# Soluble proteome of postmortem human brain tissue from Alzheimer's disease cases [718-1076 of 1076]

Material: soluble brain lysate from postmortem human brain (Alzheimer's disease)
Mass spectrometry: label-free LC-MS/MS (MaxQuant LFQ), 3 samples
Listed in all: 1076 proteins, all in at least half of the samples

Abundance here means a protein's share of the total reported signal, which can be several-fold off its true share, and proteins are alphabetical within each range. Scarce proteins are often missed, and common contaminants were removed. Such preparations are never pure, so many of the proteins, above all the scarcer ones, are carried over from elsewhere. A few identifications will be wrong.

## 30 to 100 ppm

| gene | protein |
| --- | --- |
| AAK1 | AP2-associated protein kinase 1 |
| ABI1 | Abl interactor 1 |
| ACAA2 | 3-ketoacyl-CoA thiolase, mitochondrial |
| ACADM | Medium-chain specific acyl-CoA dehydrogenase, mitochondrial |
| ACTR1B | Beta-centractin |
| ADPRS | ADP-ribosylhydrolase ARH3 |
| AK2 | Adenylate kinase 2, mitochondrial |
| ANKRD11 | Ankyrin repeat domain-containing protein 11 |
| AP1B1 | AP-1 complex subunit beta-1 |
| AP3D1 | AP-3 complex subunit delta-1 |
| APOA2 | Apolipoprotein A-II |
| APP | Amyloid-beta precursor protein |
| APPL1 | DCC-interacting protein 13-alpha |
| ARMT1 | Damage-control phosphatase ARMT1 |
| ARPP19 | cAMP-regulated phosphoprotein 19 |
| ASS1 | Argininosuccinate synthase |
| ATP6V0A1 | V-type proton ATPase 116 kDa subunit a 1 |
| BAG3 | BAG family molecular chaperone regulator 3 |
| BCL2L13 | Bcl-2-like protein 13 |
| BPNT1 | 3'(2'),5'-bisphosphate nucleotidase 1 |
| BRK1 | Protein BRICK1 |
| C11orf68 | UPF0696 protein C11orf68 |
| CAB39L | Calcium-binding protein 39-like |
| CAPN1 | Calpain-1 catalytic subunit |
| CAPNS1 | Calpain small subunit 1 |
| CLIC4 | Chloride intracellular channel protein 4 |
| CNDP1 | Beta-Ala-His dipeptidase |
| COPS3 | COP9 signalosome complex subunit 3 |
| COPS5 | COP9 signalosome complex subunit 5 |
| CORO1B | Coronin-1B |
| CORO1C | Coronin-1C |
| CP | Ceruloplasmin |
| CPE | Carboxypeptidase E |
| CRK | Adapter molecule crk |
| CRKL | Crk-like protein |
| CRYZL1 | Quinone oxidoreductase-like protein 1 |
| CZIB | CXXC motif containing zinc binding protein |
| DAG1 | Dystroglycan 1 |
| DCLK1 | Serine/threonine-protein kinase DCLK1 |
| DGLUCY | D-glutamate cyclase, mitochondrial |
| DNM1 | Dynamin-1 |
| DSTN | Destrin |
| DTNA/DTNB | Dystrobrevin alpha |
| DYNLRB1/DYNLRB2 | Dynein light chain roadblock-type 1 |
| EEF1A1P5/EEF1A1 | Putative elongation factor 1-alpha-like 3 |
| EEF1D | Elongation factor 1-delta |
| EHD3 | EH domain-containing protein 3 |
| EIF4H | Eukaryotic translation initiation factor 4H |
| EPS15L1 | Epidermal growth factor receptor substrate 15-like 1 |
| ERMN | Ermin |
| EWSR1 | RNA-binding protein EWS |
| FAHD1 | Oxaloacetate tautomerase FAHD1, mitochondrial |
| FAHD2A/FAHD2B | Oxaloacetate tautomerase FAHD2A, mitochondrial |
| FAM107B | Protein FAM107B |
| FBXO2 | F-box only protein 2 |
| FDXR | NADPH:adrenodoxin oxidoreductase, mitochondrial |
| FGF1 | Fibroblast growth factor 1 |
| FHIT | Bis(5'-adenosyl)-triphosphatase |
| GNB5 | Guanine nucleotide-binding protein subunit beta-5 |
| GNG3 | Guanine nucleotide-binding protein G(I)/G(S)/G(O) subunit gamma-3 |
| GPM6B | Neuronal membrane glycoprotein M6-b |
| GPS1 | COP9 signalosome complex subunit 1 |
| GSS | Glutathione synthetase |
| GSTT1 | Glutathione S-transferase theta-1 |
| GYG1 | Glycogenin-1 |
| H1-2/H1-4/H1-3/… | Histone H1.2 |
| HADHA | Trifunctional enzyme subunit alpha, mitochondrial |
| HARS1 | Histidine--tRNA ligase, cytoplasmic |
| HIBADH | 3-hydroxyisobutyrate dehydrogenase, mitochondrial |
| HMGN2 | Non-histone chromosomal protein HMG-17 |
| HSD17B10 | 3-hydroxyacyl-CoA dehydrogenase type-2 |
| HSPB1 | Heat shock protein beta-1 |
| KHDRBS1 | KH domain-containing, RNA-binding, signal transduction-associated protein 1 |
| KIAA0513 | Uncharacterized protein KIAA0513 |
| KLC1 | Kinesin light chain 1 |
| KTN1 | Kinectin |
| LANCL2 | LanC-like protein 2 |
| LGALS3 | Galectin-3 |
| LSAMP | Limbic system-associated membrane protein |
| LZIC | Protein LZIC |
| METTL26 | Methyltransferase-like 26 |
| MYH9 | Myosin-9 |
| MYL6 | Myosin light polypeptide 6 |
| NAE1 | NEDD8-activating enzyme E1 regulatory subunit |
| NAGK | N-acetyl-D-glucosamine kinase |
| NCAN | Neurocan core protein |
| NEFL | Neurofilament light polypeptide |
| NIPSNAP1 | Protein NipSnap homolog 1 |
| NIPSNAP2 | Protein NipSnap homolog 2 |
| NUCKS1 | Nuclear ubiquitous casein and cyclin-dependent kinase substrate 1 |
| OGA | Protein O-GlcNAcase |
| OPCML | Opioid-binding protein/cell adhesion molecule |
| PABPC1 | Polyadenylate-binding protein 1 |
| PAK2 | Serine/threonine-protein kinase PAK 2 |
| PAK3 | Serine/threonine-protein kinase PAK 3 |
| PCBP2/PCBP3 | Poly(rC)-binding protein 2 |
| PEPD | Xaa-Pro dipeptidase |
| PFDN4 | Prefoldin subunit 4 |
| PFDN5 | Prefoldin subunit 5 |
| PGM2 | Phosphopentomutase |
| PGM3 | Phosphoacetylglucosamine mutase |
| PHYHIPL | Phytanoyl-CoA hydroxylase-interacting protein-like |
| PICALM | Phosphatidylinositol-binding clathrin assembly protein |
| PLCXD3 | PI-PLC X domain-containing protein 3 |
| PPA2 | Inorganic pyrophosphatase 2, mitochondrial |
| PPP1CB/PPP1CA | Serine/threonine-protein phosphatase PP1-beta catalytic subunit |
| PPP1R14A | Protein phosphatase 1 regulatory subunit 14A |
| PPP3R1 | Calcineurin subunit B type 1 |
| PRKACG | cAMP-dependent protein kinase catalytic subunit gamma |
| PROX1 | Prospero homeobox protein 1 |
| PSD3 | PH and SEC7 domain-containing protein 3 |
| PSMD9 | 26S proteasome non-ATPase regulatory subunit 9 |
| PSME2 | Proteasome activator complex subunit 2 |
| PSPH | Phosphoserine phosphatase |
| RAB18 | Ras-related protein Rab-18 |
| RAB21 | Ras-related protein Rab-21 |
| RAB4A | Ras-related protein Rab-4A |
| RAB8A | Ras-related protein Rab-8A |
| RAP1B/RAP1A | Ras-related protein Rap-1b |
| RAP1GDS1 | Rap1 GTPase-GDP dissociation stimulator 1 |
| RAP2A/RAP2C/RAP2B | Ras-related protein Rap-2a |
| RGS6 | Regulator of G-protein signaling 6 |
| RNPEP | Aminopeptidase B |
| RPLP2 | Large ribosomal subunit protein P2 |
| RPS12 | Small ribosomal subunit protein eS12 |
| RPS20 | Small ribosomal subunit protein uS10 |
| RPSA | Small ribosomal subunit protein uS2 |
| RTCB | RNA-splicing ligase RtcB homolog |
| RTN3 | Reticulon-3 |
| S100A11 | Protein S100-A11 |
| SCG2 | Secretogranin-2 |
| SCG3 | Secretogranin-3 |
| SGTB | Small glutamine-rich tetratricopeptide repeat-containing protein beta |
| SHROOM2 | Protein Shroom2 |
| SLC1A3 | Excitatory amino acid transporter 1 |
| SNAP25 | Synaptosomal-associated protein 25 |
| SNX2/SNX1 | Sorting nexin-2 |
| SOD2 | Superoxide dismutase [Mn], mitochondrial |
| SPR | Sepiapterin reductase |
| SRM | Spermidine synthase |
| SSB | Lupus La protein |
| SSBP1 | Single-stranded DNA-binding protein, mitochondrial |
| STAM | Signal transducing adapter molecule 1 |
| STRAP | Serine-threonine kinase receptor-associated protein |
| STX7 | Syntaxin-7 |
| SUGT1 | Protein SGT1 homolog |
| SYNE2 | Nesprin-2 |
| SYNGR3 | Synaptogyrin-3 |
| TAGLN2 | Transgelin-2 |
| TCEAL6 | Transcription elongation factor A protein-like 6 |
| TLN1 | Talin-1 |
| TLN2 | Talin-2 |
| TOLLIP | Toll-interacting protein |
| TPP2 | Tripeptidyl-peptidase 2 |
| TTC1 | Tetratricopeptide repeat protein 1 |
| TTC9 | Tetratricopeptide repeat protein 9A |
| TUBB6 | Tubulin beta-6 chain |
| UBA3 | NEDD8-activating enzyme E1 catalytic subunit |
| UBE2O | (E3-independent) E2 ubiquitin-conjugating enzyme |
| UFM1 | Ubiquitin-fold modifier 1 |
| WDR1 | WD repeat-containing protein 1 |
| WDR64 | WD repeat-containing protein 64 |
| YKT6 | Synaptobrevin homolog YKT6 |

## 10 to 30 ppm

| gene name | protein name |
| --- | --- |
| ACOT9 | Acyl-coenzyme A thioesterase 9, mitochondrial |
| ACSS1 | Acetyl-coenzyme A synthetase 2-like, mitochondrial |
| ACTR3B | Actin-related protein 3B |
| ADISSP | Adipose-secreted signaling protein |
| ADSS2 | Adenylosuccinate synthetase isozyme 2 |
| AGAP3 | Arf-GAP with GTPase, ANK repeat and PH domain-containing protein 3 |
| AGT | Angiotensinogen |
| AHSA1 | Activator of 90 kDa heat shock protein ATPase homolog 1 |
| APBA1 | Amyloid-beta A4 precursor protein-binding family A member 1 |
| ARL3 | ADP-ribosylation factor-like protein 3 |
| ASAH1 | Acid ceramidase |
| ATIC | Bifunctional purine biosynthesis protein ATIC |
| ATP2B4 | Plasma membrane calcium-transporting ATPase 4 |
| ATXN2L | Ataxin-2-like protein |
| B2M | Beta-2-microglobulin |
| BAIAP2 | BAR/IMD domain-containing adapter protein 2 |
| BPGM | Bisphosphoglycerate mutase |
| CAPG | Macrophage-capping protein |
| CAPN2 | Calpain-2 catalytic subunit |
| CASKIN1 | Caskin-1 |
| CASP7 | Caspase-7 |
| CAT | Catalase |
| CD47 | Leukocyte surface antigen CD47 |
| CFH | Complement factor H |
| CKAP5 | Cytoskeleton-associated protein 5 |
| CMBL | Carboxymethylenebutenolidase homolog |
| CMPK1 | UMP-CMP kinase |
| CNTN2 | Contactin-2 |
| COPS2 | COP9 signalosome complex subunit 2 |
| COPS7A | COP9 signalosome complex subunit 7a |
| COPS8 | COP9 signalosome complex subunit 8 |
| CPPED1 | Serine/threonine-protein phosphatase CPPED1 |
| CSNK2A1/CSNK2A3 | Casein kinase II subunit alpha |
| CTNNA2 | Catenin alpha-2 |
| CTNNB1 | Catenin beta-1 |
| CUL1 | Cullin-1 |
| CUL2 | Cullin-2 |
| DARS1 | Aspartate--tRNA ligase, cytoplasmic |
| DDAH2 | Putative hydrolase DDAH2 |
| DIP2B | Disco-interacting protein 2 homolog B |
| DKK3 | Dickkopf-related protein 3 |
| DLG4 | Disks large homolog 4 |
| DMTN | Dematin |
| DNPH1 | 5-hydroxymethyl-dUMP N-hydrolase |
| DPP7 | Dipeptidyl peptidase 2 |
| DUSP3 | Dual specificity protein phosphatase 3 |
| DUT | Deoxyuridine 5'-triphosphate nucleotidohydrolase, mitochondrial |
| ECHDC1 | Ethylmalonyl-CoA decarboxylase |
| EIF3A | Eukaryotic translation initiation factor 3 subunit A |
| EIF6 | Eukaryotic translation initiation factor 6 |
| ELOB | Elongin-B |
| ENAH | Protein enabled homolog |
| EPHX2 | Bifunctional epoxide hydrolase 2 |
| ERP29 | Endoplasmic reticulum resident protein 29 |
| EVL | Ena/VASP-like protein |
| FARSA | Phenylalanine--tRNA ligase alpha subunit |
| FASN | Fatty acid synthase |
| FUS | RNA-binding protein FUS |
| GAMT | Guanidinoacetate N-methyltransferase |
| GANAB | Neutral alpha-glucosidase AB |
| GCLC | Glutamate--cysteine ligase catalytic subunit |
| GFUS | GDP-L-fucose synthase |
| GMPS | GMP synthase [glutamine-hydrolyzing] |
| GSTM5 | Glutathione S-transferase Mu 5 |
| H4C1 | Histone H4 |
| HBG2/HBG1 | Hemoglobin subunit gamma-2 |
| HDDC2 | 5'-deoxynucleotidase HDDC2 |
| HEBP2 | Heme-binding protein 2 |
| HGS | Hepatocyte growth factor-regulated tyrosine kinase substrate |
| HMGN1 | Non-histone chromosomal protein HMG-14 |
| HNRNPL | Heterogeneous nuclear ribonucleoprotein L |
| IGHG3/IGHG1 | Immunoglobulin heavy constant gamma 3 |
| IGHM | Immunoglobulin heavy constant mu |
| INPP1 | Inositol polyphosphate 1-phosphatase |
| ISOC2 | Isochorismatase domain-containing protein 2 |
| ITIH1 | Inter-alpha-trypsin inhibitor heavy chain H1 |
| ITIH2 | Inter-alpha-trypsin inhibitor heavy chain H2 |
| KCTD12 | BTB/POZ domain-containing protein KCTD12 |
| KIF1B/KIF1C/KIF1A | Kinesin-like protein KIF1B |
| KIF5B | Kinesin-1 heavy chain |
| LHPP | Phospholysine phosphohistidine inorganic pyrophosphate phosphatase |
| LSM3 | U6 snRNA-associated Sm-like protein LSm3 |
| LZTFL1 | Leucine zipper transcription factor-like protein 1 |
| MACROD2 | ADP-ribose glycohydrolase MACROD2 |
| MAPRE2 | Microtubule-associated protein RP/EB family member 2 |
| MTCL3 | Microtubule cross-linking factor 3 |
| MYLK | Myosin light chain kinase, smooth muscle |
| NANS | N-acetylneuraminate-9-phosphate synthase |
| NAP1L1 | Nucleosome assembly protein 1-like 1 |
| NECAB2 | N-terminal EF-hand calcium-binding protein 2 |
| NIF3L1 | NIF3-like protein 1 |
| NOL3 | Nucleolar protein 3 |
| NSF | Vesicle-fusing ATPase |
| NT5C2 | Cytosolic purine 5'-nucleotidase |
| NUDT14 | Uridine diphosphate glucose pyrophosphatase NUDT14 |
| NUDT16 | U8 snoRNA-decapping enzyme |
| OPA1 | Dynamin-like GTPase OPA1, mitochondrial |
| OSBPL1A | Oxysterol-binding protein-related protein 1 |
| OXSR1 | Serine/threonine-protein kinase OSR1 |
| PCP4 | Calmodulin regulator protein PCP4 |
| PDE1A | Dual specificity calcium/calmodulin-dependent 3',5'-cyclic nucleotide phosphodiesterase 1A |
| PDXK | Pyridoxal kinase |
| PFDN1 | Prefoldin subunit 1 |
| PGAM2 | Phosphoglycerate mutase 2 |
| PHPT1 | 14 kDa phosphohistidine phosphatase |
| PIR | Pirin |
| PPP1R12A | Protein phosphatase 1 regulatory subunit 12A |
| PPP2R5E | Serine/threonine-protein phosphatase 2A 56 kDa regulatory subunit epsilon isoform |
| PRCP | Lysosomal Pro-X carboxypeptidase |
| PRKCSH | Glucosidase 2 subunit beta |
| PSIP1 | PC4 and SFRS1-interacting protein |
| PSMB5 | Proteasome subunit beta type-5 |
| PSMD2 | 26S proteasome non-ATPase regulatory subunit 2 |
| PSPC1 | Paraspeckle component 1 |
| PTGR2 | Prostaglandin reductase 2 |
| RAB5A | Ras-related protein Rab-5A |
| RABL6 | Rab-like protein 6 |
| RANBP1 | Ran-specific GTPase-activating protein |
| REEP2 | Receptor expression-enhancing protein 2 |
| RIDA | 2-iminobutanoate/2-iminopropanoate deaminase |
| RPL18 | Large ribosomal subunit protein eL18 |
| RPLP0/RPLP0P6 | Large ribosomal subunit protein uL10 |
| RPS18 | Small ribosomal subunit protein uS13 |
| RPS3A | Small ribosomal subunit protein eS1 |
| RPS7 | Small ribosomal subunit protein eS7 |
| SEC14L2/SEC14L3 | SEC14-like protein 2 |
| SERPINA1 | Alpha-1-antitrypsin |
| SERPINA3 | Alpha-1-antichymotrypsin |
| SERPINF1 | Pigment epithelium-derived factor |
| SGTA | Small glutamine-rich tetratricopeptide repeat-containing protein alpha |
| SLC17A7 | Vesicular glutamate transporter 1 |
| SLC4A4 | Electrogenic sodium bicarbonate cotransporter 1 |
| SRCIN1 | SRC kinase signaling inhibitor 1 |
| SUCLA2 | Succinate--CoA ligase [ADP-forming] subunit beta, mitochondrial |
| SYNCRIP | Heterogeneous nuclear ribonucleoprotein Q |
| SYT1/SYT5/SYT2 | Synaptotagmin-1 |
| TBCE | Tubulin-specific chaperone E |
| TDRD7 | Tudor domain-containing protein 7 |
| TIGAR | Fructose-2,6-bisphosphatase TIGAR |
| TKFC | Triokinase/FMN cyclase |
| TNC | Tenascin |
| TOM1 | Target of Myb1 membrane trafficking protein |
| TWF2 | Twinfilin-2 |
| UBE2Z | Ubiquitin-conjugating enzyme E2 Z |
| VARS1 | Valine--tRNA ligase |
| VPS26B | Vacuolar protein sorting-associated protein 26B |
| VPS29 | Vacuolar protein sorting-associated protein 29 |
| WIPF2 | WAS/WASL-interacting protein family member 2 |

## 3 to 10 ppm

| symbol | name |
| --- | --- |
| ACY1 | Aminoacylase-1 |
| BROX | BRO1 domain-containing protein BROX |
| CLASP2 | CLIP-associating protein 2 |
| CLSTN1 | Calsyntenin-1 |
| DDX1 | ATP-dependent RNA helicase DDX1 |
| EIF3C/EIF3CL | Eukaryotic translation initiation factor 3 subunit C |
| EIF5 | Eukaryotic translation initiation factor 5 |
| FNTA | Protein farnesyltransferase/geranylgeranyltransferase type-1 subunit alpha |
| GC | Vitamin D-binding protein |
| GPRIN3 | G protein-regulated inducer of neurite outgrowth 3 |
| GSKIP | GSK3B-interacting protein |
| HNRNPA1 | Heterogeneous nuclear ribonucleoprotein A1 |
| KNG1 | Kininogen-1 |
| LAP3 | Cytosol aminopeptidase |
| LMNA | Prelamin-A/C |
| LSM7 | U6 snRNA-associated Sm-like protein LSm7 |
| ME2 | NAD-dependent malic enzyme, mitochondrial |
| NONO | Non-POU domain-containing octamer-binding protein |
| NPTX1 | Neuronal pentraxin-1 |
| ORM1 | Alpha-1-acid glycoprotein 1 |
| PPME1 | Protein phosphatase methylesterase 1 |
| PRRT3 | Proline-rich transmembrane protein 3 |
| PSMA5 | Proteasome subunit alpha type-5 |
| RIMOC1 | RAB7A-interacting MON1-CCZ1 complex subunit 1 |
| RSU1 | Ras suppressor protein 1 |
| RTRAF | RNA transcription, translation and transport factor protein |
| SAA1/SAA2 | Serum amyloid A-1 protein |
| SEC23A | Protein transport protein Sec23A |
| SNX6 | Sorting nexin-6 |
| SPEN | Msx2-interacting protein |
| VBP1 | Prefoldin subunit 3 |
| VCL | Vinculin |
| XRCC5 | X-ray repair cross-complementing protein 5 |
| XRCC6 | X-ray repair cross-complementing protein 6 |
| ZYX | Zyxin |

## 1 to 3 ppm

| gene | name |
| --- | --- |
| ABRACL | Costars family protein ABRACL |
| ALYREF | THO complex subunit 4 |
| ANXA1 | Annexin A1 |
| COPS7B | COP9 signalosome complex subunit 7b |
| FBXL16 | F-box/LRR-repeat protein 16 |
| IGKC | Immunoglobulin kappa constant |
| PAFAH1B3 | Platelet-activating factor acetylhydrolase IB subunit alpha1 |
| PPM1F | Protein phosphatase 1F |
| RMDN3 | Regulator of microtubule dynamics protein 3 |
| RPS2 | Small ribosomal subunit protein uS5 |
| SMS | Spermine synthase |
| TACO1 | Translational activator of cytochrome c oxidase 1 |
| WNK2 | Serine/threonine-protein kinase WNK2 |